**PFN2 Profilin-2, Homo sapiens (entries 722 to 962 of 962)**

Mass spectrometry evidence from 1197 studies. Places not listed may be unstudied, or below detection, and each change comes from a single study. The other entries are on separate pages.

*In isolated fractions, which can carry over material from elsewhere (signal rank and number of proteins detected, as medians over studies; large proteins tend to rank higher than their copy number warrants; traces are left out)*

amniotic fluid, extracellular vesicles	no. 910 of 4100 (2 studies, 800 to 1000)
fibroblasts, cytosol	no. 1100 of 6100 (1 study)
U2OS cells, nucleus	no. 820 of 3100 (1 study)
lung cancer cell lines, culture medium	no. 960 of 4100 (1 study)
H1299 cells, nuclear inclusions	no. 860 of 3300 (1 study)
fibroblasts, cytosol (Homo sapiens with Murine respirovirus)	no. 1200 of 5900 (1 study)
HEK293 cells, culture medium	no. 750 of 2500 (1 study)
ASC52telo cells, extracellular vesicles	no. 920 of 3700 (1 study)
HCT116 cells, cytoplasm	no. 830 of 3000 (2 studies, 750 to 910)
NLF cells, plasma membrane	no. 1000 of 4300 (1 study)
HEK293T cells, extracellular vesicles	no. 1000 of 4200 (1 study)
MDA-MB-231 cells, culture medium	no. 850 of 3000 (1 study)
retina, lysis buffer extract	no. 1000 of 4400 (1 study)
cerebral cortex, synaptoneurosomes	no. 1200 of 5400 (1 study)
SK-N-AS cells, plasma membrane	no. 1100 of 4400 (1 study)
nasal epithelial cells, mucus	no. 1000 of 4000 (1 study)
cancer-associated fibroblasts, culture medium	no. 1000 of 4100 (1 study)
U2OS cells, mitochondria-enriched membranes	no. 1000 of 3900 (1 study)
Huh7 cells, cytoplasm	no. 1300 of 5700 (1 study)
bronchial epithelial cells, mucus	no. 1100 of 4000 (1 study)
cerebral cortex, microvessels	no. 1300 of 6100 (1 study)
pancreatic cancer cell lines, culture medium	no. 1100 of 4100 (1 study)
iPSC-derived cardiac fibroblast matrix, decellularized extracellular matrix	no. 1300 of 5700 (1 study)
IMR-5 cells, plasma membrane	no. 1300 of 4500 (1 study)
HEK293T cells, microsomes	no. 1500 of 5600 (1 study)
spinal cord, synaptoneurosomes	no. 1600 of 5500 (1 study)

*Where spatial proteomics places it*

cytosol	U2OS cells, NCI-H2009 cells, Flp-In 293 cells, HEK293 cells, SGBS adipocytes, SGBS preadipocytes, iNeurons, A549 cells
cytoplasm	MRC-5 cells, fibroblasts, HCT116 cells

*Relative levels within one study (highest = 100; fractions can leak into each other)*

bone cancer cell lines 100, autonomic ganglia cancer cell lines 91, soft tissue cancer cell lines 90, pleura cancer cell lines 82, down to haematopoietic and lymphoid cancer cell lines 12
HBMEC/ciB cells plasma membrane 100, HBMEC/ciB cells crude membranes 85, hCMEC/D3 cells crude membranes 24, hCMEC/D3 cells plasma membrane 23
HCC70 cells 100, LCC2 cells 93, BT-549 cells 80, HCC1569 cells 78, down to SK-BR-3 cells 37
HCC38 cells 100, MCF7 cells 40, HCC1419 cells 38, CAL-51 cells 35, down to BT-20 cells 18
SUM185PE cells 100, BT-549 cells 92, HCC2157 cells 86, HCC1937 cells 66, down to MDA-MB-468 cells 31
cortical neurons 100, neural progenitor cells 89, induced pluripotent stem cells 18
hepatic stellate cells 100, liver sinusoidal endothelial cells 45, hepatocytes 12, Kupffer cells 2
foreskin fibroblasts 100, embryoid bodies 99, induced pluripotent stem cells 57
HT-29 cells 100, induced pluripotent stem cells 55, RKO cells 17
SK-MEL-1 cells 100, RPMI-7951 cells 88, SH-4 cells 79, G-361 cells 73, down to SK-MEL-3 cells 36
Jurkat cells 100, MOLT-14 cells 86, MOLT-13 cells 70, PF-382 cells 63, down to ALL-PO cells 4
TT cells 100, COR-L24 cells 89, KYSE-270 cells 40, SU.86.86 cells 20
SK-N-AS cells 100, HEK293T cells 32, Jurkat cells 14, CAL-33 cells 4
RPE1 cells 100, U2OS cells 82, HCT116 cells 55, HEK293T cells 43
HLF cells 100, HLE cells 79, SNU-387 cells 71, SNU-182 cells 69, down to Hep3B cells 21
A431 cells 100, NCI-H2030 cells 91, MCF7 cells 61, LPS141 cells 59, down to NCI-H1975 cells 10
SW1990 cells 100, HPAC cells 48, PANC-1 cells 45, MIA PaCa-2 cells 27, down to AsPC-1 cells 2
HLF cells 100, HLE cells 79, SNU-387 cells 70, SNU-182 cells 70, down to Hep3B cells 21
astrocytes membranes 100, GIN28 cells membranes 97, GIN8 cells membranes 56, GIN31 cells membranes 28
pancreatic stellate cells 100, PANC-1 and stellate cell co-culture 49, PANC-1 cells 44
pancreatic stellate cells 100, PANC-1 and stellate cell co-culture 37, PANC-1 cells 28
KURAMOCHI cells 100, SK-OV-3 cells 78, NIH:OVCAR-3 cells 74, ES-2 cells 64, down to IGROV1 cells 18
fractions of neural stem cells: cytosol 100, whole 85, nucleus 23
BT-549 cells 100, MCF10A cells 49, MDA-MB-231 cells 8

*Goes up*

human 22Rv1 prostate cancer cells; PeS-9 (4 µM, 48 h) vs DMSO vehicle: 1.5-fold (n=3)
human 22Rv1 prostate cancer cells vs human RWPE-1 benign prostate epithelial cells; 22Rv1 prostate cancer cells vs benign RWPE-1 cells, both in MEM: 2.8-fold (n=3)
BRAF-inhibitor-resistant human A375R melanoma cells selected with PLX4032 vs human A375 melanoma cells; BRAF-inhibitor-resistant A375R vs parental A375, both DMSO-treated: 1.7-fold (n=4)
human BT-549 breast cancer cells vs human MCF-10A breast epithelial cells; BT-549 triple-negative breast cancer cells vs non-tumorigenic MCF-10A cells: 2.1-fold (n=9)
human Calu-3 cells; SARS-CoV-2 infection (24 h) vs mock: 2.3-fold (n=3)
human cerebral organoids derived from stem cells; day 43 vs day 0 of differentiation: 1.5-fold (n=4)
human cerebral organoids derived from stem cells; day 70 vs day 0 of differentiation: 1.7-fold (n=4)
human cerebral organoids derived from stem cells; day 120 vs day 0 of differentiation: 2.2-fold (n=4)
human neocortex-derived neuroepithelial stem cell cultures; 60 days of differentiation vs undifferentiated stem cells: 1.6-fold (n=3)
human neocortex-derived neuroepithelial stem cell cultures; 90 days of differentiation vs undifferentiated stem cells: 1.7-fold (n=3)
human neocortex-derived neuroepithelial stem cell cultures; 120 days of differentiation vs undifferentiated stem cells: 2.7-fold (n=2)
embryoid bodies differentiated from human hi12 iPSCs vs human hi12 induced pluripotent stem cells; embryoid bodies vs iPSCs: 1.7-fold (n=3)
embryoid bodies differentiated from human H9 embryonic stem cells vs human H9 embryonic stem cells; embryoid body differentiation vs undifferentiated stem cells: 1.4-fold (n=3)
embryoid bodies differentiated from human HS980 embryonic stem cells vs human HS980 embryonic stem cells; embryoid body differentiation vs undifferentiated stem cells: 1.4-fold (n=3)
human EW-7 Ewing sarcoma cells with doxycycline-inducible EWSR1-FLI1 shRNA; doxycycline-induced EWSR1-FLI1 knockdown vs untreated: 1.7-fold (n=3)
human H1688 small cell lung cancer cells stably expressing ZsGreen; ADAM12S overexpression vs ZsGreen control: 1.8-fold (n=3)
crude chromatin fraction of human HEK293 cells; heat shock vs control: 4.2-fold (n=3)
crude chromatin fraction of human HEK293 cells; heat shock followed by recovery vs control: 3.6-fold (n=3)
mitochondria isolated from human HEK293 cells; GTPBP8 knockout vs wild type: 1.7-fold (n=3)
hepatic progenitor cells (day 9 of differentiation) derived from human embryonic stem cells; HNF4A DNA-binding domain deletion vs wild type, at day 9: 1.6-fold (n=4)
immature hepatocytes (day 16 of differentiation) derived from human embryonic stem cells; HNF4A DNA-binding domain deletion vs wild type, at day 16: 1.9-fold (n=4)
proliferative early-passage human IMR90 lung fibroblasts; Inflachromene (5 days) vs untreated: 2.1-fold (n=3)
human hiPSC-derived Ngn2-induced neurons vs human hiPSCs; Ngn2-induced neurons (18 days) vs hiPSCs: 3.5-fold (n=2)
human iPSC-derived NGN2-induced glutamatergic neurons; differentiation time point 10 vs time point 1: 5-fold (n=2)
H9 human embryonic stem cells differentiating into induced neurons by NGN2 induction; day 4 vs day 0 of neuronal differentiation: 1.4-fold (n=2)
H9 human embryonic stem cells differentiating into induced neurons by NGN2 induction; day 6 vs day 0 of neuronal differentiation: 1.7-fold (n=2)
H9 human embryonic stem cells differentiating into induced neurons by NGN2 induction; day 8 vs day 0 of neuronal differentiation: 2.5-fold (n=2)
H9 human embryonic stem cells differentiating into induced neurons by NGN2 induction; day 10 vs day 0 of neuronal differentiation: 2.8-fold (n=2)
H9 human embryonic stem cells differentiating into induced neurons by NGN2 induction; day 12 vs day 0 of neuronal differentiation: 2.6-fold (n=2)
human iPSC-derived NGN2-induced glial-free excitatory neurons (igNeurons) differentiated from iPSCs; 9 days of differentiation vs undifferentiated iPSCs: 5.3-fold (n=3)
human iPSC-derived NGN2-induced glial-free excitatory neurons (igNeurons) differentiated from iPSCs; day 40 neurons vs undifferentiated iPSCs: 6.7-fold (n=3)
human iPSC-derived cells carrying doxycycline-inducible NGN2, cultured feeder-free; day 7 of neuronal induction vs undifferentiated iPSCs: 5.9-fold (n=3)
human iPSC-derived cells carrying doxycycline-inducible NGN2, cultured feeder-free; day 14 of neuronal induction vs undifferentiated iPSCs: 5.7-fold (n=3)
human induced pluripotent stem cells differentiated into keratinocytes in culture; day 17 of differentiation vs day 0: 1.8-fold (n=5)
human KOLF2.1J iPSCs differentiated into neurons in culture; day 3 of neuronal differentiation vs undifferentiated iPSCs: 1.7-fold (n=5)
human KOLF2.1J iPSCs differentiated into neurons in culture; day 7 of neuronal differentiation vs undifferentiated iPSCs: 2.3-fold (n=5)
human KOLF2.1J iPSCs differentiated into neurons in culture; day 10 of neuronal differentiation vs undifferentiated iPSCs: 3.6-fold (n=5)
human KOLF2.1J iPSCs differentiated into neurons in culture; day 14 of neuronal differentiation vs undifferentiated iPSCs: 4.7-fold (n=5); this study has 2 more such comparisons
human K562 chronic myeloid leukemia cells and their imatinib-resistant derivative ImR; imatinib-resistant ImR vs parental K562, both drug-free: 2.3-fold (n=4)
adjacent non-tumour kidney tissue from patients with chromophobe renal cell carcinoma; chromophobe renal cell carcinoma tumour vs adjacent healthy kidney tissue: 3.1-fold (n=10)
kidney organoids differentiated from human induced pluripotent stem cells; day 34 vs day 22 of differentiation: 1.8-fold (n=3)
immortalized human KM155C25 skeletal muscle satellite cells; differentiation day 4 (96 h) vs proliferating myoblasts (day -1): 1.4-fold (n=3)
human LNCaP prostate cancer cells vs human RWPE-1 benign prostate epithelial cells; LNCaP prostate cancer cells vs benign RWPE-1 cells, both in MEM: 2-fold (n=3)
human LUHMES cells differentiated towards neurons in culture; day 15 of differentiation vs day 0, wild type: 3.1-fold (n=3)
lung tissue of non-small cell lung cancer patients; lung tumor vs normal tumor-adjacent tissue: 2.2-fold (n=25)
primary non-small cell lung tumours from patients; squamous cell carcinoma vs adenocarcinoma: 2.6-fold (n=24)
human MCF7 breast cancer cells; long-term estrogen-deprived (LTED) vs parental, both serum-starved and unstimulated: 2-fold (n=3)
human MCF7 breast cancer cells; long-term estrogen-deprived (LTED) cells in their own estrogen-free medium vs parental cells in normal medium: 1.8-fold (n=3)
human MCF7 breast cancer cells; long-term estrogen deprivation vs parental regular medium: 2-fold (n=3)
human MDA-MB-231 breast cancer cells; palbociclib (7 days) vs DMSO, in serum-containing medium: 1.5-fold (n=2)
human MDA-MB-231 breast cancer cells; palbociclib (7 days) vs DMSO, serum-free medium for the last 24 h: 1.5-fold (n=3)
serum-free culture medium of human MDA-MB-231 breast cancer cells; palbociclib (7 days) vs DMSO: 1.4-fold (n=3)
human iPSC-derived patterned motor neurons; differentiation time point 10 vs time point 1: 4.7-fold (n=2)
primary human myotubes differentiated in culture from skeletal muscle myoblasts in serum-free medium; IGF1 supplementation vs none, day 7 of differentiation: 1.5-fold (n=4)
primary human myotubes differentiated in culture from skeletal muscle myoblasts in serum-free medium; IGF1 supplementation vs none, day 8 of differentiation: 1.8-fold (n=4)
primary human myotubes differentiated in culture from skeletal muscle myoblasts in serum-free medium; IGF1 supplementation vs none, day 9 of differentiation: 1.8-fold (n=4)
primary human myotubes differentiated in culture from skeletal muscle myoblasts in serum-free medium; IGF1 supplementation vs none, day 10 of differentiation: 2-fold (n=4)
neural progenitor cells differentiated from human induced pluripotent stem cells vs human induced pluripotent stem cells; neural progenitor cells vs pluripotent stem cells: 5-fold (n=6)
3D neural stem cell spheroids derived from human SBAD2 iPSCs by neural induction vs human SBAD2 induced pluripotent stem cells; day 21 neural stem cells vs day 0 iPSCs: 3.5-fold (n=5)
human OCI-Ly8 diffuse large B cell lymphoma cells; EZH2 inhibitor vs DMSO: 2.4-fold (n=4)
human OCI-Ly8 diffuse large B cell lymphoma cells; DOT1L inhibitor plus EZH2 inhibitor vs DMSO: 2.8-fold (n=4)
human OE33 oesophageal adenocarcinoma cells; radioresistant OE33R vs parental radiosensitive OE33P: 2.1-fold (n=4)
formalin-fixed paraffin-embedded pancreas tissue from people; acinar cell carcinoma vs normal: 1.9-fold (n=9)
formalin-fixed paraffin-embedded pancreas tissue from people; pancreatoblastoma vs normal: 1.8-fold (n=9)
human PC3 prostate cancer cells vs human RWPE-1 benign prostate epithelial cells; PC3 prostate cancer cells vs benign RWPE-1 cells, both in MEM: 4.1-fold (n=3)
human ReNcell neural stem cells differentiated into neurons; day 8 vs day 0 of neuronal induction, 2D culture: 2-fold (n=2)
human ReNcell neural stem cells differentiated into neurons; day 18 vs day 0 of neuronal induction, 2D culture: 1.7-fold (n=2)
human ReNcell neural stem cells differentiated into neurons; day 8 vs day 0 of neuronal induction, 3D culture: 1.4-fold (n=2)
human ReNcell neural stem cells differentiated into neurons; day 18 vs day 0 of neuronal induction, 3D culture: 1.4-fold (n=2)
human RPE1 cells arrested in G1 with palbociclib; palbociclib alone (enlarged) vs palbociclib plus Torin1 for 6 days: 1.4-fold (n=3)
human RPE1 cells arrested in G1 with palbociclib; enlarged cells vs contact-inhibited cells, both in palbociclib for 6 days: 1.6-fold (n=3)
in vitro differentiated human SGBS adipocytes; 10 µM TBBPA vs DMSO (8 days): 1.6-fold (n=4)
human SH-SY5Y neuroblastoma cells; differentiated vs undifferentiated, wild type: 1.6-fold (n=3)
post-mortem middle temporal lobe grey matter from human donors; early-onset Alzheimer's disease vs age-matched cognitively unimpaired younger controls: 1.6-fold (n=11)
PMA-differentiated human THP-1 macrophages; MVA infection (4 h) vs mock-infected (4 h): 6.1-fold (n=2)
PMA-differentiated human THP-1 macrophages; MVA infection (12 h) vs mock-infected (12 h): 11-fold (n=2)
PMA-differentiated human THP-1 macrophages; MVA infection with cytosine arabinoside (12 h) vs mock-infected (12 h): 12-fold (n=2)
PMA-differentiated human THP-1 macrophages; heat-inactivated MVA (12 h) vs mock-infected (12 h): 5.4-fold (n=2)
human U-2 OS osteosarcoma cells; 32 °C vs 37 °C in CPSF6 knockdown cells: 1.8-fold (n=4)
chromatin fraction of human U2OS cells; H2O2 (20 min) vs untreated: 3-fold (n=4)
urine of people in living kidney transplantation; recipients 4 weeks after transplantation vs donors before transplantation: 2.4-fold (n=23)

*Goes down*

primary B cells isolated from human peripheral blood and cultured; EBV infection (4 days) vs uninfected: 1.8-fold (n=3)
primary B cells isolated from human peripheral blood and cultured; EBV infection (7 days) vs uninfected: 2.2-fold (n=3)
primary B cells isolated from human peripheral blood and cultured; EBV infection (14 days) vs uninfected: 2.6-fold (n=3)
human bone marrow-derived mesenchymal stromal cells expanded in culture; adipogenic differentiation (14 days) vs undifferentiated: 1.9-fold (n=5)
primary human brain microvascular endothelial cells; paraquat (100 µM, 24 h) vs untreated: 1.5-fold (n=3)
engineered cardiac microtissues from human embryonic stem cell-derived cardiomyocytes and fibroblasts; hESC-macrophage engraftment vs no macrophages, day 14: 1.6-fold (n=9)
human CHLA-10 Ewing sarcoma cells with doxycycline-inducible EWSR1-FLI1 shRNA; doxycycline-induced EWSR1-FLI1 knockdown vs untreated: 1.5-fold (n=3)
colon tissue from colorectal cancer patients; colorectal cancer tumor vs adjacent normal tissue: 1.9-fold (n=45)
colorectal adenocarcinoma tissue of colorectal cancer patients vs colonic mucosa of colorectal cancer patients; colorectal adenocarcinoma vs matched benign colonic mucosa: 1.8-fold (n=15)
normal human dermal fibroblasts cultured in vitro; conversion into adipocyte-like cells vs non-converted fibroblasts: 1.8-fold (n=6)
microdissected parenchymal regions of pancreas from pancreatic ductal adenocarcinoma patients; neoplastic parenchyma vs histologically healthy acinar parenchyma: 1.8-fold (n=9)
human NCI-H1299 lung adenocarcinoma cells; PFN1 overexpression vs empty vector: 3.1-fold (n=3)
human HEK293T cells; cPDS vs untreated: 1.6-fold (n=5)
human HFF-1 foreskin fibroblasts; HCMV infection (72 h) vs mock, in ZAP knockout cells: 1.5-fold (n=4)
human HG-3 chronic lymphocytic leukaemia cells, fludarabine-resistance model 3 (doubling exposure); fludarabine-resistant vs sensitive cells, both with DMSO: 1.5-fold (n=4)
human HMC3 microglial cells; Torin2 (24 h) vs DMSO: 1.6-fold (n=3)
human HT-29 colorectal adenocarcinoma cells; 50 µM mitragynine (24 h) vs DMSO vehicle: 1.6-fold (n=5)
intestinal biopsies (ileum or colon) from newly diagnosed, treatment-naive patients and healthy controls; Crohn's disease vs healthy control: 2.5-fold (n=67)
human Ff-I01 iPSCs differentiated into hepatocyte-like cells in 2D culture; day 4 of differentiation vs day 0 iPSCs: 1.8-fold (n=2)
human Ff-I01 iPSCs differentiated into hepatocyte-like cells in 2D culture; day 7 of differentiation vs day 0 iPSCs: 2.8-fold (n=3)
human Ff-I01 iPSCs differentiated into hepatocyte-like cells in 2D culture; day 9 of differentiation vs day 0 iPSCs: 2.8-fold (n=3)
human Ff-I01 iPSCs differentiated into hepatocyte-like cells in 2D culture; day 11 of differentiation vs day 0 iPSCs: 2.8-fold (n=3); this study has 3 more such comparisons
human jejunal enteroids derived from adult stem cells; basal-out suspension culture vs Matrigel culture, both in differentiation medium for 6 days: 1.6-fold (n=4)
human jejunal enteroids derived from adult stem cells; apical-out suspension culture vs Matrigel culture, both in differentiation medium for 6 days: 1.6-fold (n=4)
human LM3 hepatocellular carcinoma cells; MALAT1 knockdown vs negative control: 1.9-fold (n=3)
airway cells laser-microdissected from human lung tissue sections; fibrotic honeycomb airways vs non-fibrotic control airways: 1.8-fold (n=6)
human MCF-7 breast cancer cells FACS-sorted from 3D spheroids; co-culture with neural progenitor cells vs spheroids alone: 1.4-fold (n=4)
human MDA-MB-231 breast cancer cells vs human MCF-10A breast epithelial cells; MDA-MB-231 triple-negative breast cancer cells vs non-tumorigenic MCF-10A cells: 5.7-fold (n=9)
primary human myotubes differentiated in culture from skeletal muscle myoblasts in serum-free medium; day 10 vs day 1 of differentiation, without IGF1: 1.7-fold (n=4)
human PaTu-8902 pancreatic cancer cells; 5 uM brequinar (24 h) vs DMSO: 1.3-fold (n=3)
human PaTu-8902 pancreatic cancer cells; 500 nM brequinar (7 days) vs DMSO: 1.5-fold (n=3)
human PaTu-8902 pancreatic cancer cells; 5 uM brequinar (7 days) vs DMSO: 1.8-fold (n=3)
human PC-3 prostate cancer cells; long-term zinc treatment vs untreated: 2-fold (n=3)
laser-microdissected cells from formalin-fixed prostate tissue of a patient with signet ring cell carcinoma; signet ring carcinoma cells vs non-cancerous epithelial cells: 2.2-fold (n=3)
human SH-SY5Y neuroblastoma cells; heterozygous USP7 knockout vs wild type, undifferentiated: 1.5-fold (n=3)
cultured human skin fibroblasts; APBD vs healthy control, untreated, after starvation and glucose replenishment: 1.9-fold (n=3)
human SNU475 hepatocarcinoma cells; PRDX6 knockout vs wild type: 1.6-fold (n=4)
human SW620 colorectal adenocarcinoma cells vs human SW480 colorectal adenocarcinoma cells; SW620 vs SW480 cells: 1.7-fold (n=3)
human U251 glioblastoma cells under continuous temozolomide treatment; temozolomide for 6 days vs untreated: 6-fold (n=5)
human U251 glioblastoma cells under continuous temozolomide treatment; temozolomide for 10 days vs untreated: 5.9-fold (n=5)
human U-2 OS osteosarcoma cells; CPSF6 knockdown vs non-silencing control, both at 37 °C: 5.9-fold (n=4)
human U-2 OS osteosarcoma cells; CPSF6 knockdown vs non-silencing control, both at 32 °C: 4.5-fold (n=4)
human U-2 OS osteosarcoma cells; CPSF6 knockdown vs non-silencing control, both at 39 °C: 7.8-fold (n=4)
urothelial bladder cancer tissue from patients; stage T2-T3 grade 3 vs stage Ta grade 1 tumours: 2.3-fold (n=6)

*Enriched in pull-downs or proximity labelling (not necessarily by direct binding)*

anti-HA pull-downs from human A549 cells expressing HA-tagged viral proteins; HA-SARS-CoV-2 ORF3 pull-down vs control pull-down: 2.3-fold (n=4)
anti-FLAG pull-downs from human AC16 cardiomyocytes; FLAG-PLIN5 pull-down vs FLAG-β-Gal pull-down: 6.2-fold (n=3)
anti-FLAG pull-downs from human AC16 cardiomyocytes; FLAG-PLIN5(Δ461-463) pull-down vs FLAG-β-Gal pull-down: 3.8-fold (n=3)
co-immunoprecipitates from transfected human cells; IL-23alpha co-IP vs empty vector, both UV-irradiated: quantified only in IL-23alpha wt UV (n=3)
streptavidin pull-downs of biotinylated nuclear proteins from human HCT116 cells; RBM42-APEX2 pull-down vs parental control without APEX2, both etoposide-treated: quantified only in RBM42-APEX2 etoposide (n=3)
streptavidin pull-downs from human HCT116 cells; RPN11-tag pull-down vs untagged wild-type control, both crosslinked: 2.3-fold (n=2)
streptavidin pull-downs from human HCT116 cells; RPN11-biotin pull-down vs untagged wild-type control, not crosslinked: 2.1-fold (n=2)
Sec61b pull-downs from human HEK293 cells; wild-type Sec61b pull-down with ER stress-inducing drug vs control pull-down: 3.2-fold (n=2)
streptavidin pull-downs of biotinylated proteins from human HEK293 cells; APEX2-CFTR WT pull-down vs non-transfected cells: quantified only in APEX2-CFTR WT (n=3)
APEX2 proximity-labelling streptavidin pull-downs from human HEK293 Flp-In T-REx cells; APEX2-ULK1 vs APEX2 alone, both with FIP200 siRNA: 2.3-fold (n=3)
GlcNAz click-chemistry pull-downs from human HEK293T cells; GlcNAz labeling vs no GlcNAz: 5.3-fold (n=3)
anti-HA pull-downs from human HEK293T cells; HA-NS1 (F103/M106, G184) pull-down vs untransfected control: 3.7-fold (n=4)
streptavidin pull-downs of biotinylated proteins from human HEK-293T cells transduced with lentiviral constructs; TurboID::SQSTM1 pull-down vs TurboID alone: 14-fold (n=4)
Strep-Tactin pull-downs from human HEK293T cells; AKAP2 pull-down vs empty vector pull-down: quantified only in AKAP2 bait (n=3)
affinity purifications from immortalized normal human astrocytes; CCDC88A-ALK pull-down vs empty vector pull-down: 2.5-fold (n=3)
streptavidin BioID pull-downs from human LX-2 hepatic stellate cells; BirA-TAZ pull-down vs BirA empty: quantified only in BirA-TAZ (n=3)
streptavidin pull-downs of biotinylated proteins from human MDA-MB-231 cells expressing myc-BioID2, grown with biotin; BioID2-NRBP1 pull-down vs BioID2 alone: 6.4-fold (n=3)
pull-downs from a mixed lysate of human Jurkat, MCF-7, MV4-11 and SK-N-BE2 cells; DDR1 pY484 phosphopeptide pull-down vs blocked beads: 2.4-fold (n=14, technical repeats)
streptavidin pull-downs of biotinylated proteins from human MRC-5/hTERT lung fibroblasts expressing TurboID fusions; STAT1-TurboID vs TurboID-GFP, no IFN-α2: 3.6-fold (n=3)
streptavidin pull-downs of biotinylated proteins from human MRC-5/hTERT lung fibroblasts expressing TurboID fusions; STAT1-TurboID vs TurboID-GFP, both with IFN-α2 for 20 min: 3-fold (n=3)
streptavidin pull-downs of biotinylated proteins from human MRC-5/hTERT lung fibroblasts expressing TurboID fusions; STAT1-TurboID vs TurboID-GFP, both with IFN-α2 for 120 min: 3.3-fold (n=3)
anti-FLAG pull-downs from human SW620 colon cancer cells; Flag-Tet2CD pull-down vs empty vector pull-down: quantified only in SW620 Tet2CD (n=3, technical repeats)
BioID proximity-labelled proteins from human T-REx HEK293 cells; NS4B BioID vs negative control: 5.9-fold (n=4)
anti-GFP pull-downs from human U2OS cells; GFP-VPS4a pull-down vs GFP control pull-down: 17-fold (n=3)
immunoprecipitates from human U2OS cells; MCL1 pull-down vs control IgG, in control siRNA cells: 3.6-fold (n=3)
streptavidin pull-downs of biotin-phenol-labeled proteins from human UW228 medulloblastoma cells expressing FRS2 fusions; FRS2-APEX2 pull-down vs FRS2-mNeonGreen no-APEX control, in serum-free medium: 2-fold (n=3)

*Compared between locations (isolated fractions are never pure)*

Homo sapiens A549 cells; late vs early endosomes, infected without amphotericin B: 2.2-fold higher (n=3)
archival FFPE triple-negative breast cancer tissue, laser-microdissected cellular neighborhoods; immune-enriched vs tumor-enriched cellular neighborhood: 4.3-fold lower (n=4)
Homo sapiens culture medium; CAF secretome vs colorectal cancer cell secretome: 1.4-fold higher (n=9)
Homo sapiens CD4+ T cells; nucleus vs cytosol, resting cells: 5.5-fold lower (n=3)
Homo sapiens CD4+ T cells; membrane/organelle fraction vs cytosol, resting cells: 4.1-fold lower (n=3)
cortical brain tissue of healthy adult humans; isolated cerebral vessels vs bulk cortical tissue: 8.4-fold lower (n=4)
laser-capture microdissected formalin-fixed lung tissue from humans; fibroblastic foci vs IPF alveoli: 2.1-fold higher (n=12)
Homo sapiens; fibroblasts vs iPSCs: 1.6-fold higher (n=3)
Homo sapiens; foreskin fibroblasts vs H9 embryonic stem cells: 1.4-fold higher (n=3)
Homo sapiens; foreskin fibroblasts vs HS980 embryonic stem cells: 1.6-fold higher (n=3)
Homo sapiens foreskin fibroblasts; nuclear vs cytoplasmic fraction, mock-infected: 9.6-fold lower (n=3)
FFPE IDH-wild-type glioblastoma tissue sections; yellow vs red HAVOC partition: 1.6-fold higher (n=3)
Homo sapiens plasma membrane; HBMEC/ciB vs hCMEC/D3 plasma membrane: 4.3-fold higher (n=3)
Homo sapiens; HCT116 vs HCT15 cells, both with BSA vehicle: 4.2-fold higher (n=6)
Homo sapiens HEK293F cells; nuclear fraction vs cytoplasmic fraction: 2-fold lower (n=4)
human HEK293T cells expressing cleavable epitope-tagged REEP5; microsomes vs cell lysate: 1.6-fold lower (n=3)
human HEK293T cells expressing cleavable epitope-tagged SEC61b; microsomes vs cell lysate: 1.5-fold lower (n=3)
Homo sapiens; hepatic stellate cells vs hepatocytes: 7.4-fold higher (n=3)
Homo sapiens; HLE cells vs PH5CH hepatocytes: 1.8-fold higher (n=3)
Homo sapiens; HT-29 cells vs iPSCs: 1.8-fold higher (n=3)
Homo sapiens iPSC-derived cortical neurons; neurites vs somata, wild-type ZNF804A: 4.3-fold higher (n=5)
Homo sapiens; KURAMOCHI vs OVSAHO cells: 1.9-fold higher (n=6)
Homo sapiens; KURAMOCHI vs CAOV3 cells: 2-fold higher (n=6)
Homo sapiens; liver sinusoidal endothelial cells vs hepatocytes: 3.4-fold higher (n=3)
Homo sapiens; MCF-7 vs HEK293 cells: 3.6-fold higher (n=3)
human neural stem cells; nucleus vs whole cell input: 3.5-fold lower (n=4)
human neural stem cells; nucleus vs cytosol: 4.2-fold lower (n=4)
Homo sapiens; hSYN1::dTomato+ neurons vs SOX2::EGFP+ progenitors at day 60: 1.5-fold higher (n=3)
Homo sapiens; islets vs exocrine tissue, non-pregnant: 4.7-fold higher (n=6)
Homo sapiens; stroma vs tumor epithelium: 1.8-fold higher (n=15)
Homo sapiens; PC3 vs 22RV1 cells, both vehicle controls in full medium: 2-fold higher (n=2)
Homo sapiens; RKO cells vs iPSCs: 3.2-fold lower (n=3)
Homo sapiens; SCC-25 cells vs HSC-6 cells: 1.7-fold lower (n=3)
Homo sapiens skeletal muscle fibers; fast-twitch vs slow-twitch fibers, before training: 1.8-fold lower (n=5)
Homo sapiens trophectoderm stem cells; extracellular vesicles vs whole cell lysate: 2.6-fold higher (n=6)
Homo sapiens; type 2 vs type 1 fibres, before training: 1.8-fold lower (n=4)
Homo sapiens white matter; purified myelin vs white matter homogenate: 4.7-fold lower (n=2)

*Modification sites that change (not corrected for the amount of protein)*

K126 acetylation (P35080): human HAP1 cells; HDAC3 knockout with catalytically inactive HDAC3 vs wild type: 1.5-fold lower (n=3)